## Trypanosoma cruzi Tc00.1047053511001.120 60S ribosomal protein L18a

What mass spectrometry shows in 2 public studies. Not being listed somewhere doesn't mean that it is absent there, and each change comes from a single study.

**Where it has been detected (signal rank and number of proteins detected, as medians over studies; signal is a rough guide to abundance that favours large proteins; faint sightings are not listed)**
• cultured cells | no. 110 of 2600 (2 studies, 82 to 140)
• cultured cells | no. 110 of 1900 (1 study)
• cultured cells (Trypanosoma cruzi with Rattus norvegicus) | no. 390 of 3100 (1 study)

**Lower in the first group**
• Trypanosoma cruzi Sylvio X10 metacyclic trypomastigotes purified from culture vs Trypanosoma cruzi Sylvio X10 epimastigotes from axenic culture; metacyclic trypomastigotes vs epimastigotes: 4.6x (n=4)
• Trypanosoma cruzi Sylvio X10 amastigotes purified from infected H9-C2 cardiomyocyte cultures vs Trypanosoma cruzi Sylvio X10 epimastigotes from axenic culture; amastigotes vs epimastigotes: 2.7x (n=4)